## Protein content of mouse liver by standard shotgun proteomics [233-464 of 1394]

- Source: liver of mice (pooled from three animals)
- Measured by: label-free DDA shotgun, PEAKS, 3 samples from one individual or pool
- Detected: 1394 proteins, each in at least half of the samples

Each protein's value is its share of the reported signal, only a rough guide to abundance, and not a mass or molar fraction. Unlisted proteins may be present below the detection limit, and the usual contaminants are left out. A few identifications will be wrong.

| rank | symbol | description | abundance (%) | seen in |
| --- | --- | --- | --- | --- |
| 233 | Ak3 | GTP:AMP phosphotransferase AK3, mitochondrial | 0.08 | 3/3 |
| 234 | Cyp2c29 | Cytochrome P450 2C29 | 0.08 | 3/3 |
| 235 | Ugt2b36 | UDP-glucuronosyltransferase | 0.079 | 3/3 |
| 236 | Cyp2f2 | Cytochrome P450 2F2 | 0.078 | 3/3 |
| 237 | Gdi2 | Rab GDP dissociation inhibitor beta | 0.077 | 3/3 |
| 238 | Ndrg2 | Protein NDRG2 | 0.077 | 3/3 |
| 239 | Cyp3a41a | Cytochrome P450 3A41 | 0.077 | 3/3 |
| 240 | Atp5po | ATP synthase peripheral stalk subunit OSCP, mitochondrial | 0.076 | 3/3 |
| 241 | Rps3 | Small ribosomal subunit protein uS3 | 0.076 | 3/3 |
| 242 | Tuba1b | Tubulin alpha-1B chain | 0.076 | 3/3 |
| 243 | Rida | 2-iminobutanoate/2-iminopropanoate deaminase | 0.076 | 3/3 |
| 244 | Gatd3a | Glutamine amidotransferase like class 1 domain containing 3A | 0.076 | 3/3 |
| 245 | Fmo3 | Flavin-containing monooxygenase 3 | 0.076 | 3/3 |
| 246 | Tuba1a | Tubulin alpha-1A chain | 0.075 | 3/3 |
| 247 | Ugt2b37 | UDP-glucuronosyltransferase | 0.075 | 3/3 |
| 248 | Tuba4a | Tubulin alpha-4A chain | 0.075 | 3/3 |
| 249 | Ugt2b38 | glucuronosyltransferase | 0.074 | 3/3 |
| 250 | Fabp5 | Fatty acid-binding protein 5 | 0.074 | 3/3 |
| 251 | Mttp | Microsomal triglyceride transfer protein large subunit | 0.074 | 3/3 |
| 252 | Tufm | Elongation factor Tu, mitochondrial | 0.073 | 3/3 |
| 253 | Ganab | Neutral alpha-glucosidase AB | 0.073 | 3/3 |
| 254 | Akr1a1 | Aldo-keto reductase family 1 member A1 | 0.072 | 3/3 |
| 255 | Aass | Alpha-aminoadipic semialdehyde synthase, mitochondrial | 0.072 | 3/3 |
| 256 | Cox5b | Cytochrome c oxidase subunit 5B, mitochondrial | 0.071 | 3/3 |
| 257 | Lman1 | Protein ERGIC-53 | 0.071 | 3/3 |
| 258 | Tpm2 | Tropomyosin beta chain | 0.071 | 3/3 |
| 259 | Tpm1 | Tropomyosin 1, alpha | 0.071 | 3/3 |
| 260 | Canx | Calnexin | 0.071 | 3/3 |
| 261 | Vdac1 | Non-selective voltage-gated ion channel VDAC1 | 0.07 | 3/3 |
| 262 | C3 | Complement C3 | 0.07 | 3/3 |
| 263 | Rrbp1 | Ribosome-binding protein 1 | 0.069 | 3/3 |
| 264 | Akr1c14 | 3-alpha-hydroxysteroid dehydrogenase type 1 | 0.069 | 3/3 |
| 265 | H2bc26 | Histone H2B type 3-B | 0.068 | 3/3 |
| 266 | H2bc21 | Histone H2B type 2-E | 0.068 | 3/3 |
| 267 | Ogdh | 2-oxoglutarate dehydrogenase complex component E1 | 0.068 | 3/3 |
| 268 | Mccc1 | Methylcrotonoyl-CoA carboxylase subunit alpha, mitochondrial | 0.068 | 3/3 |
| 269 | Aldh1l2 | formyltetrahydrofolate dehydrogenase | 0.067 | 3/3 |
| 270 | Rps4x | Small ribosomal subunit protein eS4 | 0.067 | 3/3 |
| 271 | Agmat | Guanidino acid hydrolase, mitochondrial | 0.066 | 3/3 |
| 272 | Aldh8a1 | 2-aminomuconic semialdehyde dehydrogenase | 0.066 | 3/3 |
| 273 | Pcca | Propionyl-CoA carboxylase alpha chain, mitochondrial | 0.065 | 3/3 |
| 274 | Hsd11b1 | 11-beta-hydroxysteroid dehydrogenase 1 | 0.064 | 3/3 |
| 275 | Glyat | Glycine N-acyltransferase | 0.064 | 3/3 |
| 276 | Csad | Cysteine sulfinic acid decarboxylase | 0.064 | 3/3 |
| 277 | Sptan1 | Spectrin alpha chain, non-erythrocytic 1 | 0.064 | 3/3 |
| 278 | Qprt | Nicotinate-nucleotide pyrophosphorylase [carboxylating] | 0.064 | 3/3 |
| 279 | Ugt2a3 | UDP-glucuronosyltransferase 2A3 | 0.063 | 3/3 |
| 280 | Prdx3 | Thioredoxin-dependent peroxide reductase, mitochondrial | 0.063 | 3/3 |
| 281 | Gchfr | GTP cyclohydrolase 1 feedback regulatory protein | 0.063 | 3/3 |
| 282 | Cbr1 | Carbonyl reductase [NADPH] 1 | 0.062 | 3/3 |
| 283 | Cs | Citrate synthase, mitochondrial | 0.062 | 3/3 |
| 284 | Immt | MICOS complex subunit Mic60 | 0.062 | 3/3 |
| 285 | Akr1c19 | Aldo-keto reductase family 1, member C19 | 0.062 | 3/3 |
| 286 | Cox6b1 | Cytochrome c oxidase subunit 6B1 | 0.061 | 3/3 |
| 287 | Rack1 | Small ribosomal subunit protein RACK1 | 0.061 | 3/3 |
| 288 | Rps4l | 40S ribosomal protein S4 | 0.061 | 3/3 |
| 289 | Slc27a2 | Long-chain fatty acid transport protein 2 | 0.061 | 3/3 |
| 290 | Myh1 | Myosin-1 | 0.061 | 3/3 |
| 291 | Slc25a13 | Electrogenic aspartate/glutamate antiporter SLC25A13, mitochondrial | 0.06 | 3/3 |
| 292 | Shmt2 | Serine hydroxymethyltransferase, mitochondrial | 0.06 | 3/3 |
| 293 | Pzp | Pregnancy zone protein | 0.06 | 3/3 |
| 294 | Hibadh | 3-hydroxyisobutyrate dehydrogenase, mitochondrial | 0.06 | 3/3 |
| 295 | Hagh | Hydroxyacylglutathione hydrolase, mitochondrial | 0.06 | 3/3 |
| 296 | Ldb3 | LIM domain binding 3 | 0.06 | 3/3 |
| 297 | Prdx5 | Peroxiredoxin-5, mitochondrial | 0.06 | 3/3 |
| 298 | Bckdha | 2-oxoisovalerate dehydrogenase subunit alpha | 0.059 | 3/3 |
| 299 | Grpel1 | GrpE protein homolog 1, mitochondrial | 0.059 | 3/3 |
| 300 | Slc27a5 | Long-chain fatty acid transport protein 5 | 0.058 | 3/3 |
| 301 | Ttr | Transthyretin | 0.058 | 3/3 |
| 302 | Opa1 | Dynamin-like GTPase OPA1, mitochondrial | 0.058 | 3/3 |
| 303 | Aldh1a7 | Aldehyde dehydrogenase, cytosolic 1 | 0.057 | 3/3 |
| 304 | Eif4a1 | Eukaryotic initiation factor 4A-I | 0.056 | 3/3 |
| 305 | Amy2a5 | Pancreatic alpha-amylase 2a5 | 0.056 | 3/3 |
| 306 | Rpsa | 40S ribosomal protein SA | 0.056 | 3/3 |
| 307 | Ndufs2 | NADH dehydrogenase [ubiquinone] iron-sulfur protein 2, mitochondrial | 0.056 | 3/3 |
| 308 | Gys2 | Glycogen [starch] synthase, liver | 0.055 | 3/3 |
| 309 | Sult2a1 | Sulfotransferase 2A1 | 0.055 | 3/3 |
| 310 | Aifm1 | Apoptosis-inducing factor 1, mitochondrial | 0.055 | 3/3 |
| 311 | Msra | Mitochondrial peptide methionine sulfoxide reductase | 0.055 | 3/3 |
| 312 | Ckm | Creatine kinase M-type | 0.055 | 3/3 |
| 313 | Eci1 | Enoyl-CoA delta isomerase 1, mitochondrial | 0.054 | 3/3 |
| 314 | Mat2a | S-adenosylmethionine synthase isoform type-2 | 0.054 | 3/3 |
| 315 | Csl | Citrate synthase | 0.054 | 3/3 |
| 316 | Rps10 | Small ribosomal subunit protein eS10 | 0.054 | 3/3 |
| 317 | Suclg1 | Succinate--CoA ligase [ADP/GDP-forming] subunit alpha, mitochondrial | 0.054 | 3/3 |
| 318 | Acaa1a | 3-ketoacyl-CoA thiolase A, peroxisomal | 0.054 | 3/3 |
| 319 | Sult2a2 | Sulfotransferase 2A2 | 0.054 | 3/3 |
| 320 | Akr7a2 | Aflatoxin B1 aldehyde reductase member 2 | 0.053 | 3/3 |
| 321 | Fmo1 | Flavin-containing monooxygenase 1 | 0.053 | 3/3 |
| 322 | Vim | Vimentin | 0.053 | 3/3 |
| 323 | Asgr1 | Asialoglycoprotein receptor 1 | 0.052 | 3/3 |
| 324 | Gstm2 | Glutathione S-transferase Mu 2 | 0.052 | 3/3 |
| 325 | Park7 | Parkinson disease protein 7 homolog | 0.052 | 3/3 |
| 326 | Sult2a4 | Sulfotransferase | 0.052 | 3/3 |
| 327 | Agxt2 | Alanine--glyoxylate aminotransferase 2, mitochondrial | 0.051 | 3/3 |
| 328 | Gm49804 | Small ribosomal subunit protein eS10 | 0.051 | 3/3 |
| 329 | Mb | Myoglobin | 0.051 | 3/3 |
| 330 | Apoe | Apolipoprotein E | 0.05 | 3/3 |
| 331 | Gpd1 | Glycerol-3-phosphate dehydrogenase | 0.05 | 3/3 |
| 332 | Pebp1 | Phosphatidylethanolamine-binding protein 1 | 0.05 | 3/3 |
| 333 | Pecr | Peroxisomal trans-2-enoyl-CoA reductase | 0.05 | 3/3 |
| 334 | Aldh9a1 | 4-trimethylaminobutyraldehyde dehydrogenase | 0.049 | 3/3 |
| 335 | Rdx | Radixin | 0.049 | 3/3 |
| 336 | Rpl10a | Large ribosomal subunit protein uL1 | 0.049 | 3/3 |
| 337 | Cryz | Quinone oxidoreductase | 0.049 | 3/3 |
| 338 | Psme2 | Proteasome activator complex subunit 2 | 0.049 | 3/3 |
| 339 | Q91V76 | Ester hydrolase C11orf54 homolog | 0.049 | 3/3 |
| 340 | Cfl1 | Cofilin-1 | 0.049 | 3/3 |
| 341 | Stip1 | Stress-induced-phosphoprotein 1 | 0.048 | 3/3 |
| 342 | Bcap31 | B-cell receptor-associated protein 31 | 0.048 | 3/3 |
| 343 | Haao | 3-hydroxyanthranilate 3,4-dioxygenase | 0.048 | 3/3 |
| 344 | Lactb2 | Endoribonuclease LACTB2 | 0.047 | 3/3 |
| 345 | Selenbp1 | Methanethiol oxidase | 0.047 | 3/3 |
| 346 | Eef1g | Elongation factor 1-gamma | 0.047 | 3/3 |
| 347 | Sec14l4 | SEC14-like protein 4 | 0.047 | 3/3 |
| 348 | Gm49450 | Tubulin alpha chain | 0.047 | 3/3 |
| 349 | Cyp1a2 | Cytochrome P450 1A2 | 0.046 | 3/3 |
| 350 | Slc25a4 | ADP/ATP translocase 1 | 0.046 | 3/3 |
| 351 | Iqgap2 | Ras GTPase-activating-like protein IQGAP2 | 0.046 | 3/3 |
| 352 | Pipox | Peroxisomal sarcosine oxidase | 0.045 | 3/3 |
| 353 | Alad | Delta-aminolevulinic acid dehydratase | 0.045 | 3/3 |
| 354 | Grhpr | Glyoxylate reductase/hydroxypyruvate reductase | 0.045 | 3/3 |
| 355 | Pbld1 | Phenazine biosynthesis-like protein domain containing 1 | 0.044 | 3/3 |
| 356 | Rps14 | Small ribosomal subunit protein uS11 | 0.044 | 3/3 |
| 357 | Hibch | 3-hydroxyisobutyryl-CoA hydrolase, mitochondrial | 0.044 | 3/3 |
| 358 | Urah | 5-hydroxyisourate hydrolase | 0.044 | 3/3 |
| 359 | Ugt3a2 | UDP-glucuronosyltransferase 3A2 | 0.043 | 3/3 |
| 360 | Nampt | Nicotinamide phosphoribosyltransferase | 0.043 | 3/3 |
| 361 | Apoa1 | Apolipoprotein A-I | 0.042 | 3/3 |
| 362 | Mmut | Methylmalonyl-CoA mutase, mitochondrial | 0.042 | 3/3 |
| 363 | Phb1 | Prohibitin 1 | 0.041 | 3/3 |
| 364 | Atp5mg | ATP synthase F(0) complex subunit g, mitochondrial | 0.041 | 3/3 |
| 365 | Taldo1 | Transaldolase | 0.041 | 3/3 |
| 366 | Fh | Fumarate hydratase, mitochondrial | 0.041 | 3/3 |
| 367 | Tecr | Very-long-chain enoyl-CoA reductase | 0.041 | 3/3 |
| 368 | Hdlbp | Vigilin | 0.041 | 3/3 |
| 369 | Atp1a1 | Sodium/potassium-transporting ATPase subunit alpha-1 | 0.041 | 3/3 |
| 370 | Myh2 | Myosin-2 | 0.041 | 3/3 |
| 371 | Rps19 | Small ribosomal subunit protein eS19 | 0.041 | 3/3 |
| 372 | Sult1d1 | Sulfotransferase 1 family member D1 | 0.041 | 3/3 |
| 373 | Gls2 | Glutaminase liver isoform, mitochondrial | 0.041 | 3/3 |
| 374 | Ndufs1 | NADH-ubiquinone oxidoreductase 75 kDa subunit, mitochondrial | 0.04 | 3/3 |
| 375 | Tmsb4x | Thymosin beta-4 | 0.04 | 2/3 |
| 376 | Ftcd | Formimidoyltransferase-cyclodeaminase | 0.04 | 3/3 |
| 377 | Agxt | Alanine--glyoxylate aminotransferase | 0.04 | 3/3 |
| 378 | Aars1 | Alanine--tRNA ligase, cytoplasmic | 0.04 | 3/3 |
| 379 | Lonp1 | Lon protease homolog, mitochondrial | 0.04 | 3/3 |
| 380 | Pnp | Purine nucleoside phosphorylase | 0.039 | 3/3 |
| 381 | Gm49342 | Purine nucleoside phosphorylase | 0.039 | 3/3 |
| 382 | Pdia5 | Protein disulfide-isomerase A5 | 0.039 | 3/3 |
| 383 | Prodh | Proline dehydrogenase 1, mitochondrial | 0.039 | 3/3 |
| 384 | Cpox | Oxygen-dependent coproporphyrinogen-III oxidase, mitochondrial | 0.039 | 3/3 |
| 385 | Galm | Galactose mutarotase | 0.038 | 3/3 |
| 386 | Eif5a | Eukaryotic translation initiation factor 5A-1 | 0.038 | 3/3 |
| 387 | Rps20 | Small ribosomal subunit protein uS10 | 0.038 | 3/3 |
| 388 | Comt | Catechol O-methyltransferase | 0.038 | 3/3 |
| 389 | Ces2e | Pyrethroid hydrolase Ces2e | 0.038 | 3/3 |
| 390 | Npm1 | Nucleophosmin | 0.038 | 3/3 |
| 391 | Fdps | Farnesyl pyrophosphate synthase | 0.038 | 3/3 |
| 392 | Tgm2 | Protein-glutamine gamma-glutamyltransferase 2 | 0.037 | 3/3 |
| 393 | Gclc | Glutamate--cysteine ligase catalytic subunit | 0.037 | 3/3 |
| 394 | Eif5a2 | Eukaryotic translation initiation factor 5A-2 | 0.037 | 3/3 |
| 395 | H2az1 | Histone H2A.Z | 0.037 | 3/3 |
| 396 | Dhrs1 | Dehydrogenase/reductase SDR family member 1 | 0.037 | 3/3 |
| 397 | Dhdh | Trans-1,2-dihydrobenzene-1,2-diol dehydrogenase | 0.037 | 3/3 |
| 398 | Anxa5 | Annexin A5 | 0.036 | 3/3 |
| 399 | Anxa6 | Annexin | 0.036 | 3/3 |
| 400 | Decr2 | Peroxisomal 2,4-dienoyl-CoA reductase [(3E)-enoyl-CoA-producing] | 0.036 | 3/3 |
| 401 | Psmb2 | Proteasome subunit beta type-2 | 0.036 | 3/3 |
| 402 | Ywhag | 14-3-3 protein gamma | 0.036 | 3/3 |
| 403 | Pbld2 | Phenazine biosynthesis-like domain-containing protein 2 | 0.036 | 3/3 |
| 404 | Sds | L-serine dehydratase/L-threonine deaminase | 0.036 | 3/3 |
| 405 | Ndufa8 | NADH dehydrogenase [ubiquinone] 1 alpha subcomplex subunit 8 | 0.036 | 3/3 |
| 406 | Nherf1 | Na(+)/H(+) exchange regulatory cofactor NHE-RF1 | 0.036 | 3/3 |
| 407 | Sephs2 | Selenide, water dikinase 2 | 0.035 | 3/3 |
| 408 | Cyp2a4 | Cytochrome P450 2A4 | 0.035 | 3/3 |
| 409 | Slc2a2 | Solute carrier family 2, facilitated glucose transporter member 2 | 0.034 | 3/3 |
| 410 | Mccc2 | Methylcrotonoyl-CoA carboxylase beta chain, mitochondrial | 0.034 | 3/3 |
| 411 | Rdh7 | Retinol dehydrogenase 7 | 0.034 | 3/3 |
| 412 | Ces2a | Pyrethroid hydrolase Ces2a | 0.034 | 3/3 |
| 413 | Bckdhb | 2-oxoisovalerate dehydrogenase subunit beta, mitochondrial | 0.034 | 3/3 |
| 414 | Aldoa | Fructose-bisphosphate aldolase | 0.033 | 3/3 |
| 415 | Crot | Peroxisomal carnitine O-octanoyltransferase | 0.033 | 3/3 |
| 416 | Hnrnpu | Heterogeneous nuclear ribonucleoprotein U | 0.033 | 3/3 |
| 417 | Gulo | L-gulonolactone oxidase | 0.033 | 3/3 |
| 418 | Cyp3a13 | Cytochrome P450 3A13 | 0.033 | 3/3 |
| 419 | Gstt2 | glutathione transferase | 0.033 | 3/3 |
| 420 | Ndufa9 | NADH dehydrogenase [ubiquinone] 1 alpha subcomplex subunit 9, mitochondrial | 0.033 | 3/3 |
| 421 | Nadk2 | NAD kinase 2, mitochondrial | 0.033 | 3/3 |
| 422 | Ech1 | Delta(3,5)-Delta(2,4)-dienoyl-CoA isomerase, mitochondrial | 0.033 | 3/3 |
| 423 | H2bc1 | Histone H2B type 1-A | 0.032 | 3/3 |
| 424 | Pdia6 | Protein disulfide-isomerase A6 | 0.032 | 3/3 |
| 425 | Atp5pf | ATP synthase peripheral stalk subunit F6, mitochondrial | 0.032 | 3/3 |
| 426 | Pabpc1 | Polyadenylate-binding protein 1 | 0.032 | 3/3 |
| 427 | Ddah1 | N(G),N(G)-dimethylarginine dimethylaminohydrolase 1 | 0.032 | 3/3 |
| 428 | Hnrnpk | Heterogeneous nuclear ribonucleoprotein K | 0.032 | 3/3 |
| 429 | Ftl1-ps1 | Ferritin light polypeptide 1, pseudogene 1 | 0.031 | 3/3 |
| 430 | Ca2 | Carbonic anhydrase 2 | 0.031 | 3/3 |
| 431 | Serbp1 | Serpine1 mRNA binding protein 1 | 0.031 | 3/3 |
| 432 | Mpst | 3-mercaptopyruvate sulfurtransferase | 0.031 | 3/3 |
| 433 | Cycs | Cytochrome c, somatic | 0.031 | 3/3 |
| 434 | Hsd17b10 | 3-hydroxyacyl-CoA dehydrogenase type-2 | 0.031 | 3/3 |
| 435 | Hyou1 | Hypoxia up-regulated protein 1 | 0.031 | 3/3 |
| 436 | Tmt1b | Thiol S-methyltransferase TMT1B | 0.031 | 3/3 |
| 437 | Rplp2 | Large ribosomal subunit protein P2 | 0.031 | 3/3 |
| 438 | Pnp2 | Purine nucleoside phosphorylase | 0.031 | 3/3 |
| 439 | Vapa | Vesicle-associated membrane protein-associated protein A | 0.03 | 3/3 |
| 440 | Acad11 | Acyl-CoA dehydrogenase family member 11 | 0.03 | 3/3 |
| 441 | Cyp27a1 | Sterol 26-hydroxylase, mitochondrial | 0.03 | 3/3 |
| 442 | Fgg | Fibrinogen gamma chain | 0.03 | 3/3 |
| 443 | Mtarc1 | Mitochondrial amidoxime-reducing component 1 | 0.03 | 3/3 |
| 444 | Letm1 | Mitochondrial proton/calcium exchanger protein | 0.03 | 3/3 |
| 445 | Ctsd | Cathepsin D | 0.03 | 3/3 |
| 446 | Gckr | Glucokinase regulatory protein | 0.03 | 3/3 |
| 447 | Ethe1 | Persulfide dioxygenase ETHE1, mitochondrial | 0.03 | 3/3 |
| 448 | Cyp2a12 | Cytochrome P450 2A12 | 0.029 | 3/3 |
| 449 | Acox2 | Peroxisomal acyl-coenzyme A oxidase 2 | 0.029 | 3/3 |
| 450 | Ugt1a5 | UDP-glucuronosyltransferase | 0.029 | 3/3 |
| 451 | Pdzk1 | Na/Pi cotransporter C-terminal-associated protein 1 | 0.029 | 3/3 |
| 452 | Rpn2 | Dolichyl-diphosphooligosaccharide--protein glycosyltransferase subunit 2 | 0.029 | 3/3 |
| 453 | Ugt2b34 | UDP-glucuronosyltransferase | 0.029 | 3/3 |
| 454 | Sar1b | Small COPII coat GTPase SAR1B | 0.029 | 3/3 |
| 455 | Ndufv1 | NADH dehydrogenase [ubiquinone] flavoprotein 1, mitochondrial | 0.029 | 3/3 |
| 456 | Coq8a | Atypical kinase COQ8A, mitochondrial | 0.029 | 3/3 |
| 457 | Gamt | Guanidinoacetate N-methyltransferase | 0.029 | 3/3 |
| 458 | Rpl5 | Large ribosomal subunit protein uL18 | 0.028 | 3/3 |
| 459 | Pdha1 | Pyruvate dehydrogenase E1 component subunit alpha, somatic form, mitochondrial | 0.028 | 3/3 |
| 460 | Lgals9 | Galectin-9 | 0.028 | 3/3 |
| 461 | Sec31a | Protein transport protein Sec31A | 0.028 | 3/3 |
| 462 | Cct5 | T-complex protein 1 subunit epsilon | 0.028 | 3/3 |
| 463 | Dhrs4 | Dehydrogenase/reductase SDR family member 4 | 0.028 | 3/3 |
| 464 | Pm20d1 | N-fatty-acyl-amino acid synthase/hydrolase PM20D1 | 0.027 | 3/3 |